## Triticum aestivum Pathogenesis-related protein 1 (Pr-1-4) [Q94F73]

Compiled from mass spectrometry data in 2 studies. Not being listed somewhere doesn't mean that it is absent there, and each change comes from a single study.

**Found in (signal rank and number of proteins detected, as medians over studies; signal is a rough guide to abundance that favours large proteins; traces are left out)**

- leaf | rank 310 of 4100 (1 study)

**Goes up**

- leaf rust (P. triticina race-1, 5 d) vs mock, in susceptible Thatcher [leaf apoplastic fluid of bread wheat (Triticum aestivum) seedlings]: 21x (n=3)

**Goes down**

- drought (20% PEG-6000, 8 days) vs control [leaves of hydroponically grown wheat seedlings (cultivar Leningradskaya 6)]: 1.4x (n=3)